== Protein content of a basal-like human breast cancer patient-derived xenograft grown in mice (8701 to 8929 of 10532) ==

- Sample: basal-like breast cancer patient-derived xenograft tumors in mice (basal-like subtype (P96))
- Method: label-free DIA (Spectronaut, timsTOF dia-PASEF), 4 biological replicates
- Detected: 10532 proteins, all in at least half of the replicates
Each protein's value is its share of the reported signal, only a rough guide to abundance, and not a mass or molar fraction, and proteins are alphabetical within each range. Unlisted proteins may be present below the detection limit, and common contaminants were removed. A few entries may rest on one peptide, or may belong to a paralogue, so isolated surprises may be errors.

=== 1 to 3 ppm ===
AASDH (Beta-alanine-activating enzyme) from Homo sapiens; ABCC10 (ATP-binding cassette sub-family C member 10) from Homo sapiens; Acad8 (Isobutyryl-CoA dehydrogenase, mitochondrial) from Mus musculus; Acad9 (Complex I assembly factor ACAD9, mitochondrial) from Mus musculus; Acadsb (Short/branched chain specific acyl-CoA dehydrogenase, mitochondrial) from Mus musculus; ADGRG6 (Adhesion G-protein coupled receptor G6) from Homo sapiens; Ak2 (Adenylate kinase 2, mitochondrial) from Mus musculus; Ankrd2 (Ankyrin repeat domain-containing protein 2) from Mus musculus; ANKRD20A4P/ANKRD20A8P/ANKRD20A2P/… (Putative ankyrin repeat domain-containing protein 20A4) from Homo sapiens; Ano10 (Anoctamin-10) from Mus musculus; ANTKMT (Adenine nucleotide translocase lysine N-methyltransferase) from Homo sapiens; Arf2 (ADP-ribosylation factor 2) from Mus musculus; Arhgap27 (Rho GTPase-activating protein 27) from Mus musculus; Arl11 (ADP-ribosylation factor-like protein 11) from Mus musculus; ARMC9 (LisH domain-containing protein ARMC9) from Homo sapiens; Ascc1 (Activating signal cointegrator 1 complex subunit 1) from Mus musculus; Aspscr1 (Tether containing UBX domain for GLUT4) from Mus musculus; Asrgl1 (Isoaspartyl peptidase/L-asparaginase) from Mus musculus; B3GALT6 (Beta-1,3-galactosyltransferase 6) from Homo sapiens; Bles03 (UPF0696 protein C11orf68 homolog) from Mus musculus; BLTP3B (Bridge-like lipid transfer protein family member 3B) from Homo sapiens; Bmp2k (BMP-2-inducible protein kinase) from Mus musculus; BOC (Brother of CDO) from Homo sapiens; Brsk2 (Serine/threonine-protein kinase BRSK2) from Mus musculus; BTN2A1 (Butyrophilin subfamily 2 member A1) from Homo sapiens.
CARNMT1 (Carnosine N-methyltransferase) from Homo sapiens; Cc2d1b (Coiled-coil and C2 domain-containing protein 1B) from Mus musculus; CCDC32 (Coiled-coil domain-containing protein 32) from Homo sapiens; Ccdc80 (Coiled-coil domain-containing protein 80) from Mus musculus; CDYL2 (Chromodomain Y-like protein 2) from Homo sapiens; CEBPD (CCAAT/enhancer-binding protein delta) from Homo sapiens; Celsr1 (Cadherin EGF LAG seven-pass G-type receptor 1) from Mus musculus; CEP63 (Centrosomal protein of 63 kDa) from Homo sapiens; Chchd3 (MICOS complex subunit Mic19) from Mus musculus; CHFR (E3 ubiquitin-protein ligase CHFR) from Homo sapiens; CHPT1 (Cholinephosphotransferase 1) from Homo sapiens; Chrna4 (Neuronal acetylcholine receptor subunit alpha-4) from Mus musculus; Cisd1 (CDGSH iron-sulfur domain-containing protein 1) from Mus musculus; CLDN12 (Claudin-12) from Homo sapiens; CNK3/IPCEF1/CNKSR3 (CNK3/IPCEF1 fusion protein) from Homo sapiens; Cog7 (Conserved oligomeric Golgi complex subunit 7) from Mus musculus; COPS9 (COP9 signalosome complex subunit 9) from Homo sapiens; CSGALNACT2 (Chondroitin sulfate N-acetylgalactosaminyltransferase 2) from Homo sapiens; Ctbs (Di-N-acetylchitobiase) from Mus musculus; CTC1 (CST complex subunit CTC1) from Homo sapiens; Cttnbp2nl (CTTNBP2 N-terminal-like protein) from Mus musculus; Dazap1 (DAZ-associated protein 1) from Mus musculus; Dbn1 (Drebrin) from Mus musculus; Dennd2d (DENN domain-containing protein 2D) from Mus musculus; DGAT2 (Diacylglycerol O-acyltransferase 2) from Homo sapiens.
DGKD (Diacylglycerol kinase delta) from Homo sapiens; DMAC2 (Distal membrane-arm assembly complex protein 2) from Homo sapiens; DNAJC16 (DnaJ homolog subfamily C member 16) from Homo sapiens; DSTYK (Dual serine/threonine and tyrosine protein kinase) from Homo sapiens; DZIP1L (Cilium assembly protein DZIP1L) from Homo sapiens; Echdc1 (Ethylmalonyl-CoA decarboxylase) from Mus musculus; Eefsec (Selenocysteine-specific elongation factor) from Mus musculus; Eif1a (Eukaryotic translation initiation factor 1A) from Mus musculus; EPB41L4B (Band 4.1-like protein 4B) from Homo sapiens; Erp44 (Endoplasmic reticulum resident protein 44) from Mus musculus; ETNK1 (Ethanolamine kinase 1) from Homo sapiens; Eurl (Protein EURL homolog) from Mus musculus; Exoc8 (Exocyst complex component 8) from Mus musculus; Fam118a (Protein FAM118A) from Mus musculus; FAM221A (Protein FAM221A) from Homo sapiens; FAM83G (Protein FAM83G) from Homo sapiens; Fbxo22 (F-box only protein 22) from Mus musculus; FBXO42 (F-box only protein 42) from Homo sapiens; FBXW5 (F-box/WD repeat-containing protein 5) from Homo sapiens; FLYWCH1 (FLYWCH-type zinc finger-containing protein 1) from Homo sapiens; Fmnl2 (Formin-like protein 2) from Mus musculus; Fndc3a (Fibronectin type-III domain-containing protein 3A) from Mus musculus; Frmd8 (FERM domain-containing protein 8) from Mus musculus; Fundc2 (FUN14 domain-containing protein 2) from Mus musculus; Fyb1 (FYN-binding protein 1) from Mus musculus.
Gak (Cyclin-G-associated kinase) from Mus musculus; Galt (Galactose-1-phosphate uridylyltransferase) from Mus musculus; Gas6 (Growth arrest-specific protein 6) from Mus musculus; GBP3 (Guanylate-binding protein 3) from Homo sapiens; GFER (FAD-linked sulfhydryl oxidase ALR) from Homo sapiens; Gkap1 (G kinase-anchoring protein 1) from Mus musculus; Glyr1 (Cytokine-like nuclear factor N-PAC) from Mus musculus; Gnl3 (Guanine nucleotide-binding protein-like 3) from Mus musculus; Gpc4 (Glypican-4) from Mus musculus; Gripap1 (GRIP1-associated protein 1) from Mus musculus; GRTP1 (Growth hormone-regulated TBC protein 1) from Homo sapiens; Gstk1 (Glutathione S-transferase kappa 1) from Mus musculus; GTF3C6 (General transcription factor 3C polypeptide 6) from Homo sapiens; GUCY1A1 (Guanylate cyclase soluble subunit alpha-1) from Homo sapiens; Gys1 (Glycogen [starch] synthase, muscle) from Mus musculus; H2-Aa (H-2 class II histocompatibility antigen, A-D alpha chain) from Mus musculus; HDAC11 (Histone deacetylase 11) from Homo sapiens; Hmgcs1 (Hydroxymethylglutaryl-CoA synthase, cytoplasmic) from Mus musculus; HSCB (Iron-sulfur cluster co-chaperone protein HscB) from Homo sapiens; Hspa8 (Heat shock cognate 71 kDa protein) from Mus musculus; IFIT3 (Interferon-induced protein with tetratricopeptide repeats 3) from Homo sapiens; IMMP2L (Mitochondrial inner membrane protease subunit 2) from Homo sapiens; ING2 (Inhibitor of growth protein 2) from Homo sapiens; INPP4B (Inositol polyphosphate 4-phosphatase type II) from Homo sapiens; Itpa (Inosine triphosphate pyrophosphatase) from Mus musculus.
Itsn2 (Intersectin-2) from Mus musculus; JMJD7 (Bifunctional peptidase and (3S)-lysyl hydroxylase JMJD7) from Homo sapiens; KCTD18 (BTB/POZ domain-containing protein KCTD18) from Homo sapiens; KIT (Mast/stem cell growth factor receptor Kit) from Homo sapiens; KNL1 (Outer kinetochore KNL1 complex subunit KNL1) from Homo sapiens; Krt7 (Keratin, type II cytoskeletal 7) from Mus musculus; Lama1 (Laminin subunit alpha-1) from Mus musculus; LIPT1 (Lipoyl amidotransferase LIPT1, mitochondrial) from Homo sapiens; Lmf2 (Lipase maturation factor 2) from Mus musculus; LRRC20 (Leucine-rich repeat-containing protein 20) from Homo sapiens; LYN (Tyrosine-protein kinase Lyn) from Homo sapiens; Maged1 (Melanoma-associated antigen D1) from Mus musculus; Man2b2 (Epididymis-specific alpha-mannosidase) from Mus musculus; MAN2C1 (Alpha-mannosidase 2C1) from Homo sapiens; MARCHF7 (E3 ubiquitin-protein ligase MARCHF7) from Homo sapiens; MARVELD2 (MARVEL domain-containing protein 2) from Homo sapiens; Mccc1 (Methylcrotonoyl-CoA carboxylase subunit alpha, mitochondrial) from Mus musculus; Mcmbp (Mini-chromosome maintenance complex-binding protein) from Mus musculus; Mecp2 (Methyl-CpG-binding protein 2) from Mus musculus; MET (Hepatocyte growth factor receptor) from Homo sapiens; Metap1 (Methionine aminopeptidase 1) from Mus musculus; METAP1D (Methionine aminopeptidase 1D, mitochondrial) from Homo sapiens; Mgst3 (Glutathione S-transferase 3, mitochondrial) from Mus musculus; Micall2 (MICAL-like protein 2) from Mus musculus; MIF4GD (MIF4G domain-containing protein) from Homo sapiens.
MLXIP (MLX-interacting protein) from Homo sapiens; Mpdu1 (Mannose-P-dolichol utilization defect 1 protein) from Mus musculus; Mprip (Myosin phosphatase Rho-interacting protein) from Mus musculus; MPV17 (Mitochondrial inner membrane protein Mpv17) from Homo sapiens; MPZL2 (Myelin protein zero-like protein 2) from Homo sapiens; Mrto4 (mRNA turnover protein 4 homolog) from Mus musculus; MSL3 (MSL complex subunit 3) from Homo sapiens; MSRA (Mitochondrial peptide methionine sulfoxide reductase) from Homo sapiens; MUC15 (Mucin-15) from Homo sapiens; N4BP3 (NEDD4-binding protein 3) from Homo sapiens; Ndufaf3 (NADH dehydrogenase [ubiquinone] 1 alpha subcomplex assembly factor 3) from Mus musculus; Ndufb6 (NADH dehydrogenase [ubiquinone] 1 beta subcomplex subunit 6) from Mus musculus; Ndufb9 (NADH dehydrogenase [ubiquinone] 1 beta subcomplex subunit 9) from Mus musculus; NEXN (Nexilin) from Homo sapiens; Nhsl2 (NHS-like protein 2) from Mus musculus; Nif3l1 (NIF3-like protein 1) from Mus musculus; Nme3 (Nucleoside diphosphate kinase 3) from Mus musculus; Nmes1 (Normal mucosa of esophagus-specific gene 1 protein) from Mus musculus; Nop9 (Nucleolar protein 9) from Mus musculus; NOTCH3 (Neurogenic locus notch homolog protein 3) from Homo sapiens; NSUN5P1 (Putative NOL1/NOP2/Sun domain family member 5B) from Homo sapiens; Nudt9 (ADP-ribose pyrophosphatase, mitochondrial) from Mus musculus; Nup88 (Nuclear pore complex protein Nup88) from Mus musculus; Nup98 (Nuclear pore complex protein Nup98-Nup96) from Mus musculus; Ogfr (Opioid growth factor receptor) from Mus musculus.
ORC1 (Origin recognition complex subunit 1) from Homo sapiens; PAGR1 (PAXIP1-associated glutamate-rich protein 1) from Homo sapiens; Pdcl3 (Phosducin-like protein 3) from Mus musculus; Pde2a (cGMP-dependent 3',5'-cyclic phosphodiesterase) from Mus musculus; Pdp1 ([Pyruvate dehydrogenase [acetyl-transferring]]-phosphatase 1, mitochondrial) from Mus musculus; Pef1 (Peflin) from Mus musculus; PET117 (Protein PET117 homolog, mitochondrial) from Homo sapiens; Pfdn5 (Prefoldin subunit 5) from Mus musculus; PHC1 (Polyhomeotic-like protein 1) from Homo sapiens; PIP5K1C (Phosphatidylinositol 4-phosphate 5-kinase type-1 gamma) from Homo sapiens; Pir (Pirin) from Mus musculus; PLD2 (Phospholipase D2) from Homo sapiens; PLEKHA2 (Pleckstrin homology domain-containing family A member 2) from Homo sapiens; PLEKHN1 (Pleckstrin homology domain-containing family N member 1) from Homo sapiens; Plxnb1 (Plexin-B1) from Mus musculus; Podxl (Podocalyxin) from Mus musculus; Poglut1 (Protein O-glucosyltransferase 1) from Mus musculus; Ppp1r12a (Protein phosphatase 1 regulatory subunit 12A) from Mus musculus; Ppp2r1b (Serine/threonine-protein phosphatase 2A 65 kDa regulatory subunit A beta isoform) from Mus musculus; Ppp4r1 (Serine/threonine-protein phosphatase 4 regulatory subunit 1) from Mus musculus; PRKCA (Protein kinase C alpha type) from Homo sapiens; PRR5 (Proline-rich protein 5) from Homo sapiens; PTAR1 (Protein prenyltransferase alpha subunit repeat-containing protein 1) from Homo sapiens; Ptpn23 (Tyrosine-protein phosphatase non-receptor type 23) from Mus musculus; Ptrh2 (Peptidyl-tRNA hydrolase 2, mitochondrial) from Mus musculus.
Pwp1 (Periodic tryptophan protein 1 homolog) from Mus musculus; Rad18 (E3 ubiquitin-protein ligase RAD18) from Mus musculus; Rflnb (Refilin-B) from Mus musculus; RMDN2 (Regulator of microtubule dynamics protein 2) from Homo sapiens; RMI1 (RecQ-mediated genome instability protein 1) from Homo sapiens; RNF168 (E3 ubiquitin-protein ligase RNF168) from Homo sapiens; Rsl1d1 (Ribosomal L1 domain-containing protein 1) from Mus musculus; RTTN (Rotatin) from Homo sapiens; SCLT1 (Sodium channel and clathrin linker 1) from Homo sapiens; SDCCAG8 (Serologically defined colon cancer antigen 8) from Homo sapiens; Sec13 (Protein SEC13 homolog) from Mus musculus; Sec23b (Protein transport protein Sec23B) from Mus musculus; Serpinb2 (Plasminogen activator inhibitor 2, macrophage) from Mus musculus; SH2B1 (SH2B adapter protein 1) from Homo sapiens; Sh3d19 (SH3 domain-containing protein 19) from Mus musculus; SIL1 (Nucleotide exchange factor SIL1) from Homo sapiens; Sirpa (Tyrosine-protein phosphatase non-receptor type substrate 1) from Mus musculus; SLC27A6 (Long-chain fatty acid transport protein 6) from Homo sapiens; Slc38a1 (Sodium-coupled neutral amino acid symporter 1) from Mus musculus; SLIT2 (Slit homolog 2 protein) from Homo sapiens; Slk (STE20-like serine/threonine-protein kinase) from Mus musculus; SMG6 (Telomerase-binding protein EST1A) from Homo sapiens; SMIM1 (Small integral membrane protein 1) from Homo sapiens; Snrpa1 (U2 small nuclear ribonucleoprotein A') from Mus musculus; Snrpb2 (U2 small nuclear ribonucleoprotein B'') from Mus musculus.
Soat1 (Sterol O-acyltransferase 1) from Mus musculus; Spcs2 (Signal peptidase complex subunit 2) from Mus musculus; Specc1l (Cytospin-A) from Mus musculus; Srp14 (Signal recognition particle 14 kDa protein) from Mus musculus; St7 (Suppressor of tumorigenicity 7 protein) from Mus musculus; STK11IP (Serine/threonine-protein kinase 11-interacting protein) from Homo sapiens; Stxbp3 (Syntaxin-binding protein 3) from Mus musculus; SUV39H1 (Histone-lysine N-methyltransferase SUV39H1) from Homo sapiens; TBC1D31 (TBC1 domain family member 31) from Homo sapiens; Tent4b (Terminal nucleotidyltransferase 4B) from Mus musculus; Tlk2 (Serine/threonine-protein kinase tousled-like 2) from Mus musculus; TMEM181 (Transmembrane protein 181) from Homo sapiens; TMEM183A (Transmembrane protein 183A) from Homo sapiens; TMEM97 (Sigma intracellular receptor 2) from Homo sapiens; Tnk1 (Non-receptor tyrosine-protein kinase TNK1) from Mus musculus; Tor1b (Torsin-1B) from Mus musculus; Trhde (Thyrotropin-releasing hormone-degrading ectoenzyme) from Mus musculus; Trmt5 (tRNA (guanine(37)-N(1))-methyltransferase) from Mus musculus; TSPAN6 (Tetraspanin-6) from Homo sapiens; Ube2o ((E3-independent) E2 ubiquitin-conjugating enzyme UBE2O) from Mus musculus; Ubp1 (Upstream-binding protein 1) from Mus musculus; Wdr11 (WD repeat-containing protein 11) from Mus musculus; Yap1 (Transcriptional coactivator YAP1) from Mus musculus; Ybx1 (Y-box-binding protein 1) from Mus musculus; Yipf5 (Protein YIPF5) from Mus musculus.
Zc3h11a (Zinc finger CCCH domain-containing protein 11A) from Mus musculus; Zc3h14 (Zinc finger CCCH domain-containing protein 14) from Mus musculus; ZFP90 (Zinc finger protein 90 homolog) from Homo sapiens; ZFYVE26 (Zinc finger FYVE domain-containing protein 26) from Homo sapiens.